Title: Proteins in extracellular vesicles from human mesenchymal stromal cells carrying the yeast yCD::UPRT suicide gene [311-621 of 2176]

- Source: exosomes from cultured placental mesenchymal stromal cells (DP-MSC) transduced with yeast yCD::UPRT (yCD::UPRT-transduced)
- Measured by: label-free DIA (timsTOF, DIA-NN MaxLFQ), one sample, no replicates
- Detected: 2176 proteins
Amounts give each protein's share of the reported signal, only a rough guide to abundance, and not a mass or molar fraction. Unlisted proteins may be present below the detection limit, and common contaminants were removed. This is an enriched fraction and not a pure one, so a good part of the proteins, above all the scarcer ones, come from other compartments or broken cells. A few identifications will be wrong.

- FKBP9 – Peptidyl-prolyl cis-trans isomerase FKBP9	0.049%, known location: endoplasmic reticulum
- IQGAP1 – Ras GTPase-activating-like protein IQGAP1	0.048%, known location: cell membrane and nucleus
- RPLP2 – Large ribosomal subunit protein P2	0.048%
- DNPEP – Aspartyl aminopeptidase	0.048%, known location: cytoplasm
- ARPC3 – Actin-related protein 2/3 complex subunit 3	0.048%, known location: cytoplasm and cytoskeleton
- GOLM1 – Golgi membrane protein 1	0.048%, known location: Golgi
- TPM3/TPM1 – Tropomyosin alpha-3 chain	0.047%, known location: cytoplasm and cytoskeleton
- CTSZ – Cathepsin Z	0.047%, known location: lysosome
- G6PD – Glucose-6-phosphate 1-dehydrogenase	0.047%, known location: cytoplasm and cytosol
- PDGFRB – Platelet-derived growth factor receptor beta	0.047%, known location: cell membrane and cytoplasmic vesicle
- SPTAN1 – Spectrin alpha chain, non-erythrocytic 1	0.047%, known location: cytoplasm and cytoskeleton
- RPL12 – Large ribosomal subunit protein uL11	0.046%, known location: cytoplasm
- HEXA – Beta-hexosaminidase subunit alpha	0.046%, known location: lysosome
- GLRX – Glutaredoxin-1	0.046%, known location: cytoplasm
- PLAU – Urokinase-type plasminogen activator	0.046%, known location: secreted
- NTM – Neurotrimin	0.046%, known location: cell membrane
- MYDGF – Myeloid-derived growth factor	0.045%, known location: secreted and endoplasmic reticulum
- APOD – Apolipoprotein D	0.045%, known location: secreted
- CFB – Complement factor B	0.045%, known location: secreted and cell surface
- CSTB – Cystatin-B	0.045%, known location: cytoplasm and nucleus
- PGLS – 6-phosphogluconolactonase	0.044%, known location: cytoplasm
- NES – Nestin	0.044%
- SDC2 – Syndecan-2	0.044%, known location: membrane
- C1QC – Complement C1q subcomponent subunit C	0.044%, known location: secreted and cell surface
- CDH6 – Cadherin-6	0.044%, known location: cell membrane
- PSMB9 – Proteasome subunit beta type-9	0.043%, known location: cytoplasm and nucleus
- IGLL5 – Immunoglobulin lambda-like polypeptide 5	0.043%, known location: secreted
- GNPTG – N-acetylglucosamine-1-phosphotransferase subunit gamma	0.042%, known location: secreted and Golgi
- AZGP1 – Zinc-alpha-2-glycoprotein	0.042%, known location: secreted
- CORO1A – Coronin-1A	0.042%, known location: cytoplasm and cytoskeleton
- CLTC – Clathrin heavy chain 1	0.042%, known location: cytoplasmic vesicle membrane and membrane
- CDH2 – Cadherin-2	0.041%, known location: cell membrane and sarcolemma
- HNRNPA2B1 – Heterogeneous nuclear ribonucleoproteins A2/B1	0.041%, known location: nucleus and nucleoplasm
- ITGB1 – Integrin beta-1	0.041%, known location: cell membrane and cell projection
- WDR1 – WD repeat-containing protein 1	0.04%, known location: cytoplasm and cytoskeleton
- GSTO1 – Glutathione S-transferase omega-1	0.04%, known location: cytoplasm and cytosol
- RNPEP – Aminopeptidase B	0.04%, known location: secreted
- CLIC4 – Chloride intracellular channel protein 4	0.04%, known location: cytoplasm and cytoskeleton
- AKR1B1 – Aldo-keto reductase family 1 member B1	0.04%, known location: cytoplasm
- GARS1 – Glycine--tRNA ligase	0.039%, known location: cytoplasm and cell projection
- TGFB2 – Transforming growth factor beta-2 proprotein	0.039%, known location: secreted and extracellular space
- PLEK – Pleckstrin	0.039%
- H2AC21 – Histone H2A type 2-B	0.039%, known location: nucleus and chromosome
- CORO1C – Coronin-1C	0.039%, known location: cell membrane and cell projection
- PDIA4 – Protein disulfide-isomerase A4	0.039%, known location: endoplasmic reticulum and melanosome
- TXNDC5 – Thioredoxin domain-containing protein 5	0.039%, known location: endoplasmic reticulum
- TXNDC17 – Thioredoxin domain-containing protein 17	0.039%, known location: cytoplasm
- PSG4 – Pregnancy-specific beta-1-glycoprotein 4	0.039%, known location: secreted
- ACTR2 – Actin-related protein 2	0.038%, known location: cytoplasm and cytoskeleton
- EIF5A – Eukaryotic translation initiation factor 5A-1	0.038%, known location: cytoplasm and nucleus
- PIK3IP1 – Phosphoinositide-3-kinase-interacting protein 1	0.038%, known location: cell membrane
- CAVIN1 – Caveolae-associated protein 1	0.038%, known location: membrane and caveola
- PGD – 6-phosphogluconate dehydrogenase, decarboxylating	0.038%, known location: cytoplasm
- CD81 – CD81 antigen	0.037%, known location: cell membrane and basolateral cell membrane
- EIF4A1/EIF4A2 – Eukaryotic initiation factor 4A-I	0.037%, known location: cytoplasm and perinuclear region
- CSF1 – Macrophage colony-stimulating factor 1	0.037%, known location: cell membrane and secreted
- ME1 – NADP-dependent malic enzyme	0.037%, known location: cytoplasm
- TCP1 – T-complex protein 1 subunit alpha	0.037%, known location: cytoplasm and cytosol
- NAGLU – Alpha-N-acetylglucosaminidase	0.037%, known location: lysosome
- PDCD6IP – Programmed cell death 6-interacting protein	0.037%, known location: cytoplasm and cytosol
- CSPG4 – Chondroitin sulfate proteoglycan 4	0.037%, known location: cell membrane and apical cell membrane
- GNAI2 – Guanine nucleotide-binding protein G(i) subunit alpha-2	0.037%, known location: cytoplasm and cytoskeleton
- PRSS23 – Serine protease 23	0.036%, known location: secreted
- EEF1G – Elongation factor 1-gamma	0.036%
- RARRES2 – Retinoic acid receptor responder protein 2	0.036%, known location: secreted
- PAMR1 – Inactive serine protease PAMR1	0.036%, known location: secreted
- FSTL3 – Follistatin-related protein 3	0.036%, known location: secreted and nucleus
- HSP90AA1 – Heat shock protein HSP 90-alpha	0.036%, known location: nucleus and cytoplasm
- CCT3 – T-complex protein 1 subunit gamma	0.036%, known location: cytoplasm
- B4GAT1 – Beta-1,4-glucuronyltransferase 1	0.036%, known location: Golgi
- P3H1 – Prolyl 3-hydroxylase 1	0.036%, known location: endoplasmic reticulum and secreted
- GGH – Gamma-glutamyl hydrolase	0.036%, known location: secreted and extracellular space
- MDH2 – Malate dehydrogenase, mitochondrial	0.035%, known location: mitochondrion
- SPTBN1 – Spectrin beta chain, non-erythrocytic 1	0.035%, known location: cytoplasm and cytoskeleton
- S100A8 – Protein S100-A8	0.035%, known location: secreted and cytoplasm
- FAH – Fumarylacetoacetase	0.035%
- RPSA – Small ribosomal subunit protein uS2	0.035%, known location: cell membrane and cytoplasm
- TAGLN2 – Transgelin-2	0.035%
- NPC2 – NPC intracellular cholesterol transporter 2	0.035%, known location: secreted and endoplasmic reticulum
- CPXM2 – Inactive carboxypeptidase-like protein X2	0.035%, known location: secreted
- TWSG1 – Twisted gastrulation protein homolog 1	0.034%, known location: secreted
- COLEC12 – Collectin-12	0.034%, known location: membrane
- PEBP1 – Phosphatidylethanolamine-binding protein 1	0.034%, known location: cytoplasm
- CAP1 – Adenylyl cyclase-associated protein 1	0.034%, known location: cell membrane
- TSN – Translin	0.034%, known location: cytoplasm and nucleus
- CCBE1 – Collagen and calcium-binding EGF domain-containing protein 1	0.034%, known location: secreted
- RUVBL1 – RuvB-like 1	0.034%, known location: nucleus and nucleoplasm
- CCT2 – T-complex protein 1 subunit beta	0.034%, known location: cytoplasm
- ANGPT1 – Angiopoietin-1	0.034%, known location: secreted
- SDF4 – 45 kDa calcium-binding protein	0.033%, known location: Golgi and cytoplasm
- A1BG – Alpha-1B-glycoprotein	0.033%, known location: secreted
- LAMA5 – Laminin subunit alpha-5	0.033%, known location: secreted and extracellular space
- RPS28 – Small ribosomal subunit protein eS28	0.032%, known location: cytoplasm and cytosol
- GOT2 – Aspartate aminotransferase, mitochondrial	0.032%, known location: mitochondrion and cell membrane
- LOX – Protein-lysine 6-oxidase	0.032%, known location: secreted and extracellular space
- DSP – Desmoplakin	0.032%, known location: cell junction and desmosome
- CPQ – Carboxypeptidase Q	0.032%, known location: endoplasmic reticulum and Golgi
- NPEPPS – Puromycin-sensitive aminopeptidase	0.032%, known location: cytoplasm and cytosol
- MAP1LC3B2/MAP1LC3B – Microtubule-associated protein 1 light chain 3 beta 2	0.032%, known location: cytoplasmic vesicle and autophagosome membrane
- WARS1 – Tryptophan--tRNA ligase, cytoplasmic	0.032%, known location: cytoplasm
- AKR1A1 – Aldo-keto reductase family 1 member A1	0.032%, known location: cytoplasm and cytosol
- CTSL – Procathepsin L	0.032%, known location: lysosome and apical cell membrane
- DDB1 – DNA damage-binding protein 1	0.031%, known location: cytoplasm and nucleus
- GALNT2 – Polypeptide N-acetylgalactosaminyltransferase 2	0.031%, known location: Golgi and secreted
- CNDP2 – Cytosolic non-specific dipeptidase	0.031%, known location: cytoplasm
- CAPNS1 – Calpain small subunit 1	0.031%, known location: cytoplasm and cell membrane
- GDI1 – Rab GDP dissociation inhibitor alpha	0.031%, known location: cytoplasm and Golgi
- PLSCR3 – Phospholipid scramblase 3	0.031%, known location: mitochondrion and nucleus
- ADAM9 – Disintegrin and metalloproteinase domain-containing protein 9	0.031%, known location: cell membrane and secreted
- EXT1 – Exostosin-1	0.031%, known location: Golgi and endoplasmic reticulum
- NCL – Nucleolin	0.031%, known location: nucleus and nucleolus
- DAG1 – Dystroglycan 1	0.03%, known location: secreted and extracellular space
- H4C1 – Histone H4	0.03%, known location: nucleus and chromosome
- DDT – D-dopachrome decarboxylase	0.03%, known location: cytoplasm
- CLIC1 – Chloride intracellular channel protein 1	0.03%, known location: nucleus and cytoplasm
- KPNB1 – Importin subunit beta-1	0.03%, known location: cytoplasm and nucleus
- LAMP1 – Lysosome-associated membrane glycoprotein 1	0.029%, known location: lysosome and endosome membrane
- CD59 – CD59 glycoprotein	0.029%, known location: cell membrane and secreted
- YWHAQ – 14-3-3 protein theta	0.029%, known location: cytoplasm
- CYCS – Cytochrome c	0.029%, known location: mitochondrion
- CLN5 – Bis(monoacylglycero)phosphate synthase CLN5	0.029%, known location: lysosome and membrane
- ADAMTSL1 – ADAMTS-like protein 1	0.029%, known location: secreted and extracellular space
- MFAP4 – Microfibril-associated glycoprotein 4	0.028%, known location: secreted and extracellular space
- CDH11 – Cadherin-11	0.028%, known location: cell membrane
- SFRP1 – Secreted frizzled-related protein 1	0.028%, known location: secreted
- HARS1 – Histidine--tRNA ligase, cytoplasmic	0.028%, known location: cytoplasm
- CAPZB – F-actin-capping protein subunit beta	0.028%, known location: cytoplasm and cytoskeleton
- CD151 – CD151 antigen	0.028%, known location: cell membrane
- SRPX – Sushi repeat-containing protein SRPX	0.028%, known location: cell surface
- ZYX – Zyxin	0.028%, known location: cytoplasm and cytoskeleton
- A0A0J9YY99 – Ig-like domain-containing protein	0.027%
- PEPD – Xaa-Pro dipeptidase	0.027%
- MANBA – Beta-mannosidase	0.027%, known location: lysosome
- COL11A1 – Collagen alpha-1(XI) chain	0.027%, known location: secreted and extracellular space
- TSNAX – Translin-associated protein X	0.027%, known location: cytoplasm and perinuclear region
- ALAD – Delta-aminolevulinic acid dehydratase	0.027%, known location: cytoplasm and cytosol
- PSMA2 – Proteasome subunit alpha type-2	0.027%, known location: cytoplasm and nucleus
- DEFA1/DEFA3 – Neutrophil defensin 1	0.027%, known location: secreted
- GNS – N-acetylglucosamine-6-sulfatase	0.027%, known location: lysosome
- RNH1 – Ribonuclease inhibitor	0.027%, known location: cytoplasm and nucleus
- PSMC3 – 26S proteasome regulatory subunit 6A	0.026%, known location: cytoplasm and nucleus
- RAD23B – UV excision repair protein RAD23 homolog B	0.026%, known location: nucleus and cytoplasm
- BMP1 – Bone morphogenetic protein 1	0.026%, known location: Golgi and secreted
- PODN – Podocan	0.026%, known location: secreted and extracellular space
- RPS8 – Small ribosomal subunit protein eS8	0.026%, known location: cytoplasm and membrane
- S100A16 – Protein S100-A16	0.026%, known location: nucleus and nucleolus
- HGF – Hepatocyte growth factor	0.026%
- AFM – Afamin	0.026%, known location: secreted
- GLO1 – Lactoylglutathione lyase	0.026%
- ADAM10 – Disintegrin and metalloproteinase domain-containing protein 10	0.026%, known location: cell membrane and Golgi
- TUBA4A – Tubulin alpha-4A chain	0.026%, known location: cytoplasm and cytoskeleton
- MAN2B2 – Epididymis-specific alpha-mannosidase	0.026%, known location: secreted
- ARSA – Arylsulfatase A	0.026%, known location: endoplasmic reticulum and lysosome
- NIBAN2 – Protein Niban 2	0.026%, known location: cytoplasm and cytosol
- NPM1 – Nucleophosmin	0.026%, known location: nucleus and nucleolus
- COL8A1 – Collagen alpha-1(VIII) chain	0.025%, known location: secreted and extracellular space
- RPS16 – Small ribosomal subunit protein uS9	0.025%, known location: cytoplasm and nucleus
- ENPP2 – Autotaxin	0.025%, known location: secreted
- CAPN1 – Calpain-1 catalytic subunit	0.025%, known location: cytoplasm and cell membrane
- GYG1 – Glycogenin-1	0.025%, known location: cytoplasm and nucleus
- CCT4 – T-complex protein 1 subunit delta	0.025%, known location: cytoplasm and melanosome
- COL5A3 – Collagen alpha-3(V) chain	0.025%, known location: secreted and extracellular space
- TFRC – Transferrin receptor protein 1	0.024%, known location: cell membrane and melanosome
- SET – Protein SET	0.024%, known location: cytoplasm and cytosol
- PSPH – Phosphoserine phosphatase	0.024%, known location: cytoplasm and cytosol
- LASP1 – LIM and SH3 domain protein 1	0.024%, known location: cytoplasm and cell cortex
- RRBP1 – Ribosome-binding protein 1	0.024%, known location: endoplasmic reticulum
- H1-4/H1-3/H1-2 – Histone H1.4	0.024%, known location: nucleus and chromosome
- TFPI – Tissue factor pathway inhibitor	0.024%, known location: secreted and microsome membrane
- NEO1 – Neogenin	0.024%, known location: cell membrane
- ARHGAP1 – Rho GTPase-activating protein 1	0.024%, known location: cytoplasm
- GLUD1 – Glutamate dehydrogenase 1, mitochondrial	0.024%, known location: mitochondrion and endoplasmic reticulum
- HSPD1 – 60 kDa heat shock protein, mitochondrial	0.024%, known location: mitochondrion
- SLC3A2 – Amino acid transporter heavy chain SLC3A2	0.024%, known location: apical cell membrane and cell membrane
- PROS1 – Vitamin K-dependent protein S	0.023%, known location: secreted
- KRT18 – Keratin, type I cytoskeletal 18	0.023%, known location: nucleus and cytoplasm
- FABP5 – Fatty acid-binding protein 5	0.023%, known location: cytoplasm and nucleus
- GLG1 – Golgi apparatus protein 1	0.023%, known location: Golgi and cytoplasm
- LAMA3 – Laminin subunit alpha-3	0.023%, known location: secreted and extracellular space
- DYNC1H1 – Cytoplasmic dynein 1 heavy chain 1	0.023%, known location: cytoplasm and cytoskeleton
- TP53I3 – Quinone oxidoreductase PIG3	0.023%
- ALDOC – Fructose-bisphosphate aldolase C	0.023%
- S100A10 – Protein S100-A10	0.023%
- SRGN – Serglycin	0.023%, known location: cytoplasmic granule and cytolytic granule
- HMCN1 – Hemicentin-1	0.023%, known location: secreted and extracellular space
- PLS3 – Plastin-3	0.023%, known location: cytoplasm
- CLTA – Clathrin light chain A	0.023%, known location: cytoplasmic vesicle membrane and membrane
- NPEPL1 – Probable aminopeptidase NPEPL1	0.023%
- FNDC1 – Fibronectin type III domain-containing protein 1	0.023%, known location: secreted
- EEF1B2 – Elongation factor 1-beta	0.023%
- FGF7 – Fibroblast growth factor 7	0.023%, known location: secreted
- CAPN2 – Calpain-2 catalytic subunit	0.023%, known location: cytoplasm and cell membrane
- P4HA1 – Prolyl 4-hydroxylase subunit alpha-1	0.022%, known location: endoplasmic reticulum
- DSTN – Destrin	0.022%
- TTN – Titin	0.022%, known location: cytoplasm and nucleus
- HMGA1 – High mobility group protein HMG-I/HMG-Y	0.022%, known location: nucleus and chromosome
- PRDX2 – Peroxiredoxin-2	0.022%, known location: cytoplasm
- RNASET2 – Ribonuclease T2	0.022%, known location: secreted and lysosome
- CSRP1 – Cysteine and glycine-rich protein 1	0.022%, known location: nucleus
- GPC6 – Glypican-6	0.022%, known location: cell membrane and secreted
- CNN3 – Calponin-3	0.022%
- B4GALT1 – Beta-1,4-galactosyltransferase 1	0.022%, known location: Golgi and cell membrane
- ERP29 – Endoplasmic reticulum resident protein 29	0.022%, known location: endoplasmic reticulum and melanosome
- NRP2 – Neuropilin-2	0.022%, known location: membrane and secreted
- SULF1 – Extracellular sulfatase Sulf-1	0.022%, known location: endoplasmic reticulum and Golgi
- SEPTIN9 – Septin-9	0.022%, known location: cytoplasm and cytoskeleton
- RUVBL2 – RuvB-like 2	0.022%, known location: nucleus and nucleoplasm
- SRSF7 – Serine/arginine-rich splicing factor 7	0.022%, known location: nucleus and cytoplasm
- DCTN2 – Dynactin subunit 2	0.022%, known location: cytoplasm and cytoskeleton
- FDPS – Farnesyl pyrophosphate synthase	0.021%, known location: cytoplasm
- PSMD11 – 26S proteasome non-ATPase regulatory subunit 11	0.021%, known location: nucleus and cytoplasm
- ARCN1 – Coatomer subunit delta	0.021%, known location: cytoplasm and Golgi
- PPL – Periplakin	0.021%, known location: cell junction and desmosome
- HAPLN3 – Hyaluronan and proteoglycan link protein 3	0.021%, known location: secreted and extracellular space
- STRN3 – Striatin-3	0.021%, known location: cytoplasm and membrane
- PPP2R1A – Serine/threonine-protein phosphatase 2A 65 kDa regulatory subunit A alpha isoform	0.021%, known location: cytoplasm and nucleus
- C4BPA – C4b-binding protein alpha chain	0.021%, known location: secreted
- PSMC5 – 26S proteasome regulatory subunit 8	0.021%, known location: cytoplasm and nucleus
- FAM3C – Protein FAM3C	0.021%, known location: secreted and cytoplasmic vesicle
- IGF2R – Cation-independent mannose-6-phosphate receptor	0.021%, known location: Golgi and endosome membrane
- MT2A – Metallothionein-2	0.021%
- MYL12B/MYL12A – Myosin regulatory light chain 12B	0.021%
- CAT – Catalase	0.021%, known location: peroxisome
- RAD23A/RAD23B – UV excision repair protein RAD23 homolog A	0.021%, known location: nucleus
- PTPRG – Receptor-type tyrosine-protein phosphatase gamma	0.021%, known location: membrane
- GANAB – Neutral alpha-glucosidase AB	0.021%, known location: endoplasmic reticulum and Golgi
- PDIA6 – Protein disulfide-isomerase A6	0.021%, known location: endoplasmic reticulum and cell membrane
- VPS26A – Vacuolar protein sorting-associated protein 26A	0.021%, known location: cytoplasm and endosome membrane
- TLL2 – Tolloid-like protein 2	0.021%, known location: secreted
- EZR – Ezrin	0.02%, known location: apical cell membrane and cell projection
- ACE – Angiotensin-converting enzyme	0.02%, known location: cell membrane and cytoplasm
- GNPDA1 – Glucosamine-6-phosphate deaminase 1	0.02%, known location: cytoplasm
- UFM1 – Ubiquitin-fold modifier 1	0.02%, known location: nucleus and cytoplasm
- MEGF8 – Multiple epidermal growth factor-like domains protein 8	0.02%, known location: membrane
- SEPTIN11 – Septin-11	0.02%, known location: cytoplasm and cytoskeleton
- MAN2A1 – Alpha-mannosidase 2	0.02%, known location: Golgi
- H1-5 – Histone H1.5	0.02%, known location: nucleus and chromosome
- GBE1 – 1,4-alpha-glucan-branching enzyme	0.02%
- HSPE1 – 10 kDa heat shock protein, mitochondrial	0.02%, known location: mitochondrion
- BSG – Basigin	0.02%, known location: melanosome and cell membrane
- CBR1 – Carbonyl reductase [NADPH] 1	0.019%, known location: cytoplasm
- HRG – Histidine-rich glycoprotein	0.019%, known location: secreted
- CD5L – CD5 antigen-like	0.019%, known location: secreted and cytoplasm
- NEGR1 – Neuronal growth regulator 1	0.019%, known location: cell membrane
- CANX – Calnexin	0.019%, known location: endoplasmic reticulum and mitochondrion
- XYLT1 – Xylosyltransferase 1	0.019%, known location: Golgi and secreted
- BCAT1 – Branched-chain-amino-acid aminotransferase, cytosolic	0.019%, known location: cytoplasm
- AGT – Angiotensinogen	0.019%, known location: secreted
- FMOD – Fibromodulin	0.019%, known location: secreted and extracellular space
- VWF – von Willebrand factor	0.019%, known location: secreted and extracellular space
- ERAP1 – Endoplasmic reticulum aminopeptidase 1	0.019%, known location: endoplasmic reticulum
- ITIH5 – Inter-alpha-trypsin inhibitor heavy chain H5	0.019%, known location: secreted
- ORM2 – Alpha-1-acid glycoprotein 2	0.019%, known location: secreted
- PSG5 – Pregnancy-specific beta-1-glycoprotein 5	0.019%, known location: secreted
- CNPY2 – Protein canopy homolog 2	0.019%, known location: endoplasmic reticulum
- PDGFC – Platelet-derived growth factor C	0.019%, known location: cytoplasm and cytosol
- GLOD4 – Glyoxalase domain-containing protein 4	0.018%, known location: mitochondrion
- IL6ST – Interleukin-6 receptor subunit beta	0.018%, known location: cell membrane and secreted
- PDLIM7 – PDZ and LIM domain protein 7	0.018%, known location: cytoplasm and cytoskeleton
- RAB7A – Ras-related protein Rab-7a	0.018%, known location: cytoplasmic vesicle and phagosome membrane
- ARG1 – Arginase-1	0.018%, known location: cytoplasm and cytoplasmic granule
- RAB1B – Ras-related protein Rab-1B	0.018%, known location: cytoplasm and membrane
- RAC1 – Ras-related C3 botulinum toxin substrate 1	0.018%, known location: cell membrane and melanosome
- MGAT5 – Alpha-1,6-mannosylglycoprotein 6-beta-N-acetylglucosaminyltransferase A	0.018%, known location: Golgi and secreted
- PVR – Poliovirus receptor	0.018%, known location: cell membrane and secreted
- PSMB7 – Proteasome subunit beta type-7	0.018%, known location: cytoplasm and nucleus
- EIF6 – Eukaryotic translation initiation factor 6	0.018%, known location: cytoplasm and nucleus
- RPS6 – Small ribosomal subunit protein eS6	0.018%, known location: cytoplasm and nucleus
- LOXL3 – Lysyl oxidase homolog 3	0.018%, known location: secreted and extracellular space
- RPS9 – Small ribosomal subunit protein uS4	0.018%, known location: cytoplasm and nucleus
- TBCA – Tubulin-specific chaperone A	0.018%, known location: cytoplasm and cytoskeleton
- FKBP7 – Peptidyl-prolyl cis-trans isomerase FKBP7	0.018%, known location: endoplasmic reticulum
- GM2A – Ganglioside GM2 activator	0.018%, known location: lysosome
- UBA1 – Ubiquitin-like modifier-activating enzyme 1	0.018%, known location: cytoplasm and mitochondrion
- UBE2D3/UBE2D2 – Ubiquitin-conjugating enzyme E2 D3	0.018%, known location: cell membrane and endosome membrane
- RPS18 – Small ribosomal subunit protein uS13	0.018%, known location: cytoplasm
- TPM2 – Tropomyosin beta chain	0.018%, known location: cytoplasm and cytoskeleton
- STMN1 – Stathmin	0.018%, known location: cytoplasm and cytoskeleton
- SSC5D – Soluble scavenger receptor cysteine-rich domain-containing protein SSC5D	0.017%, known location: secreted and cytoplasm
- GFUS – GDP-L-fucose synthase	0.017%
- AP2A1 – AP-2 complex subunit alpha-1	0.017%, known location: cell membrane and membrane
- HSPA1A/HSPA1B – Heat shock 70 kDa protein 1A	0.017%, known location: cytoplasm and nucleus
- IPO5 – Importin-5	0.017%, known location: cytoplasm and nucleus
- PCDH18 – Protocadherin-18	0.017%, known location: cell membrane
- IDH1 – Isocitrate dehydrogenase [NADP] cytoplasmic	0.017%, known location: cytoplasm and cytosol
- RPS12 – Small ribosomal subunit protein eS12	0.017%, known location: cytoplasm and nucleus
- PON1 – Serum paraoxonase/arylesterase 1	0.017%, known location: secreted and extracellular space
- MYL9 – Myosin regulatory light polypeptide 9	0.017%, known location: cytoplasm and cytoskeleton
- DBI – Acyl-CoA-binding protein	0.017%, known location: endoplasmic reticulum and Golgi
- DPT – Dermatopontin	0.017%, known location: secreted and extracellular space
- MINPP1 – Multiple inositol polyphosphate phosphatase 1	0.017%, known location: endoplasmic reticulum and secreted
- MAPK1 – Mitogen-activated protein kinase 1	0.017%, known location: cytoplasm and cytoskeleton
- EIF4B – Eukaryotic translation initiation factor 4B	0.017%
- HYOU1 – Hypoxia up-regulated protein 1	0.017%, known location: endoplasmic reticulum
- RPL18 – Large ribosomal subunit protein eL18	0.017%, known location: cytoplasm and cytosol
- TARS1 – Threonine--tRNA ligase 1, cytoplasmic	0.017%, known location: cytoplasm
- FKBP2 – Peptidyl-prolyl cis-trans isomerase FKBP2	0.017%, known location: endoplasmic reticulum
- LTBP3 – Latent-transforming growth factor beta-binding protein 3	0.017%, known location: secreted and extracellular space
- PPIC – Peptidyl-prolyl cis-trans isomerase C	0.017%, known location: cytoplasm
- GRN – Progranulin	0.017%, known location: secreted and lysosome
- ADAMTS12 – A disintegrin and metalloproteinase with thrombospondin motifs 12	0.017%, known location: secreted and extracellular space
- EPRS1 – Bifunctional glutamate/proline--tRNA ligase	0.017%, known location: cytoplasm and cytosol
- RPL22 – Large ribosomal subunit protein eL22	0.017%, known location: cytoplasm
- UBE2N – Ubiquitin-conjugating enzyme E2 N	0.017%, known location: nucleus and cytoplasm
- IGFBP2 – Insulin-like growth factor-binding protein 2	0.017%, known location: secreted
- CCT5 – T-complex protein 1 subunit epsilon	0.017%, known location: cytoplasm and cytoskeleton
- RO60 – RNA-binding protein RO60	0.017%, known location: cytoplasm
- CORO1B – Coronin-1B	0.017%, known location: cytoplasm and cytoskeleton
- CFL1 – Cofilin-1	0.017%, known location: nucleus and cytoplasm
- PABPC1 – Polyadenylate-binding protein 1	0.017%, known location: cytoplasm and stress granule
- PYGB – Glycogen phosphorylase, brain form	0.017%